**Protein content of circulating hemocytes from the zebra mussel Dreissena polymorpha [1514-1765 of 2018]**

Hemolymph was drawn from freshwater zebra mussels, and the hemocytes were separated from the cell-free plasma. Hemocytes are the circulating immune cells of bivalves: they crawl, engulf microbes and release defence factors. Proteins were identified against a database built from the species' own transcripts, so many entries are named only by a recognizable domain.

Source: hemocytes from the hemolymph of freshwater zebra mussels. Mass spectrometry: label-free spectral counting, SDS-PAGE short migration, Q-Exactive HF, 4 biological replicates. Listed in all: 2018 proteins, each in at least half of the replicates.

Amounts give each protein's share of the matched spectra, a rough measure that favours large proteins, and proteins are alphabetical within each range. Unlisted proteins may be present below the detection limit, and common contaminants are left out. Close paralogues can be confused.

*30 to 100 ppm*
Symbol	Accession	Description
A0A9D4BAI2	A0A9D4BAI2	Glucose-methanol-choline oxidoreductase N-terminal domain-containing protein
DPMN_000681	A0A9D4MIG9	WW domain-containing protein
DPMN_000918	A0A9D4MKP8	Lipase maturation factor 2
DPMN_000926	A0A9D4MGT2	Isochorismatase-like domain-containing protein
DPMN_001669	A0A9D4MK78	BTB domain-containing protein
DPMN_001821	A0A9D4MKG8	Nicastrin
DPMN_004149	A0A9D4MR41	Peptidase C2 calpain domain-containing protein
DPMN_005104	A0A9D4MRI8	mannose-1-phosphate guanylyltransferase
DPMN_005375	A0A9D4MT48	Actin
DPMN_006445	A0A9D4MUK6	Acyl-CoA synthetase short-chain family member 3, mitochondrial
DPMN_007146	A0A9D4MVN1	CAP-Gly domain-containing protein
DPMN_007527	A0A9D4MTF9	Clathrin/coatomer adaptor adaptin-like N-terminal domain-containing protein
DPMN_008007	A0A9D4MY01	Protein phosphatase inhibitor 2
DPMN_008498	A0A9D4N0I6	Uncharacterized protein
DPMN_008971	A0A9D4RXT6	Fibrinogen C-terminal domain-containing protein
DPMN_009222	A0A9D4N0V1	RRM domain-containing protein
DPMN_009224	A0A9D4MZ78	Complement component 1 Q subcomponent-binding protein, mitochondrial
DPMN_009859	A0A9D4N0E9	Caprin-1 dimerization domain-containing protein
DPMN_009899	A0A9D4S111	MACPF domain-containing protein
DPMN_010013	A0A9D4MY10	NADPH--cytochrome P450 reductase
DPMN_010109	A0A9D4S0R2	PDZ domain-containing protein
DPMN_010177	A0A9D4N116	4Fe-4S ferredoxin-type domain-containing protein
DPMN_011455	A0A9D4N3Z9	Bcl-2 Bcl-2 homology region 1-3 domain-containing protein
DPMN_011642	A0A9D4S078	Uncharacterized protein
DPMN_012366	A0A9D4N6W4	Elongin-B
DPMN_012475	A0A9D4N3H5	Cleavage and polyadenylation specificity factor subunit 6
DPMN_012851	A0A9D4N384	EF-hand domain-containing protein
DPMN_012934	A0A9D4N6F7	Inositol polyphosphate-related phosphatase domain-containing protein
DPMN_013076	A0A9D4N782	protein-tyrosine-phosphatase
DPMN_014316	A0A9D4N961	WW domain-containing protein
DPMN_014890	A0A9D4NCL4	Cysteine--tRNA ligase, cytoplasmic
DPMN_015125	A0A9D4NC80	RRM domain-containing protein
DPMN_016028	A0A9D4N8X0	Endoplasmic reticulum resident protein 29 C-terminal domain-containing protein
DPMN_016029	A0A9D4NDZ4	ERp29 N-terminal domain-containing protein
DPMN_021000	A0A9D4SAQ1	PH domain-containing protein
DPMN_021263	A0A9D4NNU3	Uncharacterized protein
DPMN_023489	A0A9D4RBU0	AB hydrolase-1 domain-containing protein
DPMN_024501	A0A9D4RAZ4	DUF3456 domain-containing protein
DPMN_024513	A0A9D4LRJ9	Protein tweety homolog
DPMN_024902	A0A9D4LQM6	Uncharacterized protein
DPMN_025450	A0A9D4RCK1	U4/U6 small nuclear ribonucleoprotein Prp31
DPMN_025540	A0A9D4LTG3	Transmembrane 9 superfamily member
DPMN_025566	A0A9D4LPI6	Adenosine kinase
DPMN_026010	A0A9D4LSF1	RRM domain-containing protein
DPMN_026088	A0A9D4LRW3	Adenylosuccinate lyase
DPMN_026951	A0A9D4LUD5	Uncharacterized protein
DPMN_031328	A0A9D4M2D1	Uncharacterized protein
DPMN_031507	A0A9D4RI41	Cytoplasmic dynein 1 intermediate chain 2
DPMN_032429	A0A9D4RK87	Exocyst complex component 7
DPMN_032528	A0A9D4M3X6	Ribosomal protein eL8/eL30/eS12/Gadd45 domain-containing protein
DPMN_033991	A0A9D4M724	Vacuolar protein sorting-associated protein 29
DPMN_035267	A0A9D4RKV2	Cytohesin-1
DPMN_036569	A0A9D4MBR8	Alpha-2-macroglobulin bait region domain-containing protein
DPMN_036703	A0A9D4MBB8	H/ACA ribonucleoprotein complex subunit
DPMN_037620	A0A9D4RPC5	aspartate carbamoyltransferase
DPMN_039541	A0A9D4CW58	Peroxidasin
DPMN_040961	A0A9D4CWB7	WD repeat and coiled-coil-containing protein
DPMN_040983	A0A9D4HVP5	Deoxyribose-phosphate aldolase
DPMN_042668	A0A9D4D0X4	Fibronectin type III-like domain-containing protein
DPMN_042799	A0A9D4D1L4	Iron-binding zinc finger CDGSH type domain-containing protein
DPMN_043276	A0A9D4HXS9	Uncharacterized protein
DPMN_046022	A0A9D4D7M2	GDP-L-fucose synthase
DPMN_046259	A0A9D4D6I7	Nuclear pore complex protein Nup205
DPMN_046561	A0A9D4I2B7	Connector enhancer of kinase suppressor of ras 2
DPMN_048227	A0A9D4I2N8	COP9 signalosome complex subunit 2
DPMN_050007	A0A9D4HLU8	Fibronectin type III-like domain-containing protein
DPMN_050770	A0A9D4CI71	Malic enzyme
DPMN_051617	A0A9D4CJU1	Glutamine-dependent NAD(+) synthetase
DPMN_051720	A0A9D4CJ38	Uncharacterized protein
DPMN_051973	A0A9D4HML9	FAD-binding FR-type domain-containing protein
DPMN_052067	A0A9D4CJ10	Homogentisate 1,2-dioxygenase C-terminal domain-containing protein
DPMN_053177	A0A9D4CLM5	Uncharacterized protein
DPMN_053337	A0A9D4CN51	RWD domain-containing protein
DPMN_054036	A0A9D4CMH4	Ketoreductase domain-containing protein
DPMN_055209	A0A9D4CQC7	omega-amidase
DPMN_056007	A0A9D4HSS4	C-type lectin domain-containing protein
DPMN_056411	A0A9D4CRP4	CTP synthase
DPMN_056752	A0A9D4CT46	Cyclin-G-associated kinase
DPMN_057000	A0A9D4CUC2	Uncharacterized protein
DPMN_057134	A0A9D4HVR4	PFU domain-containing protein
DPMN_057212	A0A9D4CUV5	F-ATPase delta subunit
DPMN_058383	A0A9D4HG22	TOG domain-containing protein
DPMN_060662	A0A9D4C5M5	N-acetylgalactosamine kinase
DPMN_061919	A0A9D4HHB7	Inositol polyphosphate 1-phosphatase
DPMN_062132	A0A9D4HJW7	Polypeptide N-acetylgalactosaminyltransferase
DPMN_062585	A0A9D4HJH1	Ig-like domain-containing protein
DPMN_063150	A0A9D4CB32	Protein kinase domain-containing protein
DPMN_066464	A0A9D3YZ09	protein-tyrosine-phosphatase
DPMN_066479	A0A9D3YU37	Proteasome subunit beta
DPMN_067143	A0A9D4BTD9	Thioredoxin domain-containing protein
DPMN_069327	A0A9D4BUW3	SH3 domain-containing protein
DPMN_069621	A0A9D3Z1G9	Tetraspanin
DPMN_069809	A0A9D3Z1V7	Tumor protein D54
DPMN_070451	A0A9D3Z1B8	GDP-mannose 4,6 dehydratase
DPMN_070462	A0A9D3Z366	cysteine desulfurase
DPMN_070526	A0A9D3Z643	Dolichyl-diphosphooligosaccharide--protein glycosyltransferase subunit DAD1
DPMN_070589	A0A9D3Z6G5	mRNA m(6)A methyltransferase
DPMN_071068	A0A9D3Z3W9	Uncharacterized protein
DPMN_071396	A0A9D4BW74	Exportin-1
DPMN_076841	A0A9D3YMB4	Uncharacterized protein
DPMN_077757	A0A9D3YQL0	Phosphorylase b kinase regulatory subunit
DPMN_077952	A0A9D3YQA5	MIB/HERC2 domain-containing protein
DPMN_078424	A0A9D3YQH3	ARHGEF1-like PH domain-containing protein
DPMN_078432	A0A9D4BQH5	PDZ domain-containing protein
DPMN_079400	A0A9D4BQ13	Bifunctional purine biosynthesis protein ATIC
DPMN_079409	A0A9D3YUE7	hydroxymethylbilane synthase
DPMN_080275	A0A9D3YQJ7	Uncharacterized protein
DPMN_081476	A0A9D3Y8W3	Acetyl-coenzyme A synthetase
DPMN_083196	A0A9D4BJK3	Minor histocompatibility antigen H13
DPMN_084469	A0A9D4BIK2	AAA ATPase AAA+ lid domain-containing protein
DPMN_085375	A0A9D3YCM2	non-specific serine/threonine protein kinase
DPMN_086260	A0A9D3YDT4	Rab18
DPMN_086544	A0A9D4KS26	Peroxisomal ATPase PEX6
DPMN_088531	A0A9D4KU88	Golgi resident protein GCP60
DPMN_088939	A0A9D4KVG1	Ubiquitin-like domain-containing protein
DPMN_090115	A0A9D4QY18	Phytanoyl-CoA dioxygenase
DPMN_090998	A0A9D4KZP2	Protein FAM91A1
DPMN_091665	A0A9D4QZG1	ABC transporter domain-containing protein
DPMN_092831	A0A9D4L2W0	Exosome RNA helicase MTR4
DPMN_092971	A0A9D4L4Y1	Dynein heavy chain
DPMN_093369	A0A9D4L416	PH domain-containing protein
DPMN_094359	A0A9D4L4M4	Glycoside hydrolase family 31 TIM barrel domain-containing protein
DPMN_094366	A0A9D4R1W3	Uncharacterized protein
DPMN_094825	A0A9D4L5E3	NAD-dependent protein deacetylase
DPMN_095415	A0A9D4L7U5	Ubiquinone biosynthesis monooxygenase COQ6, mitochondrial
DPMN_095461	A0A9D4L7M0	peptidylprolyl isomerase
DPMN_095519	A0A9D4L7J0	Uncharacterized protein
DPMN_096048	A0A9D4L801	Galectin
DPMN_096645	A0A9D4L9K2	SKI-interacting protein SKIP SNW domain-containing protein
DPMN_096915	A0A9D4LAT0	non-specific serine/threonine protein kinase
DPMN_098180	A0A9D4LCJ4	ATP synthase F(0) complex subunit e, mitochondrial
DPMN_098181	A0A9D4LEP3	Phospholipid/glycerol acyltransferase domain-containing protein
DPMN_099115	A0A9D4LEA9	Peptidase C2 calpain domain-containing protein
DPMN_099167	A0A9D4R663	C-type lectin domain-containing protein
DPMN_099610	A0A9D4LFY0	Uncharacterized protein
DPMN_100123	A0A9D4LGS8	Phosphatidylinositol transfer protein N-terminal domain-containing protein
DPMN_100231	A0A9D4LGE7	4-hydroxyphenylpyruvate dioxygenase
DPMN_100389	A0A9D4R7E5	DUF547 domain-containing protein
DPMN_100766	A0A9D4LJU8	Peptidyl-prolyl cis-trans isomerase
DPMN_100969	A0A9D4R7X0	C-type lectin domain-containing protein
DPMN_101512	A0A9D4RA48	Uncharacterized protein
DPMN_102923	A0A9D4H8X0	Mitochondria-eating protein C-terminal domain-containing protein
DPMN_103516	A0A9D4H875	Uncharacterized protein
DPMN_103556	A0A9D4JZA4	RRM domain-containing protein
DPMN_104247	A0A9D4K2Y5	Heat shock 70 kDa protein 12B
DPMN_104527	A0A9D4HA60	Rab-GAP TBC domain-containing protein
DPMN_105108	A0A9D4HE82	RNA helicase
DPMN_107137	A0A9D4QJM4	RH2 domain-containing protein
DPMN_107600	A0A9D4KFG7	palmitoyl-protein hydrolase
DPMN_107742	A0A9D4QK56	Aldehyde dehydrogenase domain-containing protein
DPMN_107968	A0A9D4K7V7	Uncharacterized protein
DPMN_108454	A0A9D4QL02	Vesicle-associated membrane protein 7
DPMN_109028	A0A9D4K9J7	Ras-related GTP-binding protein C
DPMN_109242	A0A9D4QLZ1	T-complex protein 11-like protein 1
DPMN_110394	A0A9D4QMV9	Tumor necrosis factor alpha-induced protein 8-like protein
DPMN_111476	A0A9D4KDX7	Uncharacterized protein
DPMN_113577	A0A9D4QR47	EIF3j
DPMN_113720	A0A9D4KIR6	NADH dehydrogenase [ubiquinone] iron-sulfur protein 4, mitochondrial
DPMN_113923	A0A9D4KJ73	VWFA domain-containing protein
DPMN_114715	A0A9D4KLI5	Cytochrome c oxidase subunit 5A, mitochondrial
DPMN_115291	A0A9D4KMJ5	PGAP2-interacting protein
DPMN_115969	A0A9D4QT42	E2 ubiquitin-conjugating enzyme
DPMN_116214	A0A9D4KNB4	Nuclear pore complex protein Nup98-Nup96
DPMN_116269	A0A9D4KMS4	Uncharacterized protein
DPMN_116728	A0A9D4KNJ3	N-acetylglucosamine-6-phosphate deacetylase
DPMN_117991	A0A9D4GG25	Uncharacterized protein
DPMN_118150	A0A9D4GML3	CUB domain-containing protein
DPMN_118323	A0A9D4JLT0	Aminomethyltransferase
DPMN_118337	A0A9D4JNE9	HMG box domain-containing protein
DPMN_119294	A0A9D4GLP5	Uncharacterized protein
DPMN_119745	A0A9D4JPN1	Uncharacterized protein
DPMN_119947	A0A9D4GJ14	NECAP PHear domain-containing protein
DPMN_120222	A0A9D4GN88	G-protein coupled receptors family 1 profile domain-containing protein
DPMN_120427	A0A9D4JQ51	Interferon-related developmental regulator 1
DPMN_120838	A0A9D4GPP2	Uncharacterized protein
DPMN_121996	A0A9D4JQ40	Sulfatase-modifying factor enzyme-like domain-containing protein
DPMN_122414	A0A9D4GNI9	UspA domain-containing protein
DPMN_123634	A0A9D4GQQ4	DJ-1/PfpI domain-containing protein
DPMN_126191	A0A9D4GV94	Uncharacterized protein
DPMN_127865	A0A9D4GYD4	Selenoprotein O
DPMN_129293	A0A9D4JY50	Uncharacterized protein
DPMN_129425	A0A9D4H4N2	Signal recognition particle receptor subunit beta
DPMN_129478	A0A9D4K0K4	CSD domain-containing protein
DPMN_129886	A0A9D4H5L2	Fibrinogen C-terminal domain-containing protein
DPMN_130407	A0A9D4H4M4	Uncharacterized protein
DPMN_130755	A0A9D4K1I6	Galectin
DPMN_132280	A0A9D4JDN0	Dedicator of cytokinesis protein 9
DPMN_132417	A0A9D4FWP6	Forty-two-three domain-containing protein 1
DPMN_132902	A0A9D4FWU3	Autophagy-related protein 16 domain-containing protein
DPMN_134189	A0A9D4JDL8	Uncharacterized protein
DPMN_134516	A0A9D4FVR0	17-beta-hydroxysteroid dehydrogenase 14
DPMN_134997	A0A9D4JFD7	Uncharacterized protein
DPMN_138656	A0A9D4G7K9	Ubiquitin-like domain-containing protein
DPMN_140126	A0A9D4G744	Uncharacterized protein
DPMN_140451	A0A9D4JHE7	Glutathione synthetase
DPMN_142983	A0A9D4GCR1	AAA+ ATPase domain-containing protein
DPMN_146273	A0A9D4F5J5	Choline transporter-like protein
DPMN_146777	A0A9D4F6J6	Rab9 effector protein with kelch motifs
DPMN_147675	A0A9D4FAB4	Manganese-transporting ATPase 13A1
DPMN_148529	A0A9D4FBW9	Uncharacterized protein
DPMN_150453	A0A9D4FFE8	Inactive zinc metalloprotease alpha
DPMN_150834	A0A9D4J6Q1	Uncharacterized protein
DPMN_151366	A0A9D4J6E6	Serine/threonine-protein phosphatase 2A activator
DPMN_151802	A0A9D4FJ73	AB hydrolase-1 domain-containing protein
DPMN_157231	A0A9D4EHH8	Annexin
DPMN_157710	A0A9D4ILA7	Receptor ligand binding region domain-containing protein
DPMN_159524	A0A9D4IQR6	Neurobeachin
DPMN_160408	A0A9D4EMS3	RRM domain-containing protein
DPMN_160499	A0A9D4ERC1	Aminoacyl tRNA synthase complex-interacting multifunctional protein 2
DPMN_161731	A0A9D4EQ55	Uncharacterized protein
DPMN_162633	A0A9D4ITS5	Derlin
DPMN_163157	A0A9D4IU62	Uncharacterized protein
DPMN_163188	A0A9D4IU72	Uncharacterized protein
DPMN_163532	A0A9D4ESD2	Uncharacterized protein
DPMN_163810	A0A9D4ETZ5	Uncharacterized protein
DPMN_163819	A0A9D4EWJ1	Homeobox domain-containing protein
DPMN_164088	A0A9D4ITE8	Dihydropteridine reductase
DPMN_164381	A0A9D4ITP3	Cytosolic purine 5'-nucleotidase
DPMN_165319	A0A9D4EWX5	Mannosyl-oligosaccharide glucosidase
DPMN_165453	A0A9D4EZP8	Uncharacterized protein
DPMN_167847	A0A9D4F1H5	C2 domain-containing protein
DPMN_168216	A0A9D4F268	PH domain-containing protein
DPMN_169386	A0A9D4DUK1	DJ-1/PfpI domain-containing protein
DPMN_170076	A0A9D4ICK6	Uncharacterized protein
DPMN_171390	A0A9D4E0C3	Dehydrogenase/reductase SDR family member 4
DPMN_172146	A0A9D4E2E3	DMAP1-binding domain-containing protein
DPMN_174088	A0A9D4II96	Gamma-soluble NSF attachment protein
DPMN_175948	A0A9D4E979	Carboxypeptidase
DPMN_176341	A0A9D4E838	RNA-binding protein 42
DPMN_176432	A0A9D4E895	N-acetylgalactosamine-6-sulfatase
DPMN_178110	A0A9D4E9Z9	RRM domain-containing protein
DPMN_178371	A0A9D4EAS3	Beta-catenin-like protein 1
DPMN_179480	A0A9D4IMD6	Syntaxin-binding protein 1
DPMN_179760	A0A9D4EHQ1	Pyruvate dehydrogenase phosphatase regulatory subunit, mitochondrial
DPMN_180986	A0A9D4I4W2	NOT2/NOT3/NOT5 C-terminal domain-containing protein
DPMN_182819	A0A9D4I506	Uncharacterized protein
DPMN_184562	A0A9D4DJU5	J domain-containing protein
DPMN_185123	A0A9D4I588	Uncharacterized protein
DPMN_185244	A0A9D4I862	Phosphonoacetaldehyde hydrolase
DPMN_185318	A0A9D4DLZ0	G-protein coupled receptors family 1 profile domain-containing protein
DPMN_187058	A0A9D4I752	Glucose-methanol-choline oxidoreductase N-terminal domain-containing protein
DPMN_187578	A0A9D4IAJ9	Ras-related protein Rab
DPMN_187709	A0A9D4DSM0	RRM domain-containing protein
DPMN_188055	A0A9D4DQ46	MAGUK p55 subfamily member 6
DPMN_188583	A0A9D4DSP6	Uncharacterized protein
DPMN_190471	A0A9D4ID56	Uncharacterized protein
DPMN_191183	A0A9D3XZ33	Histone H2A
DPMN_191345	A0A9D3XZ28	ATP citrate synthase
DPMN_192604	A0A9D3Y508	Transcription factor BTF3
DPMN_194204	A0A9D4BE63	Protein-serine/threonine kinase
DPMN_194591	A0A9D3Y583	Integrin alpha-2 domain-containing protein
EIF6	A0A9D4EBS8	Eukaryotic translation initiation factor 6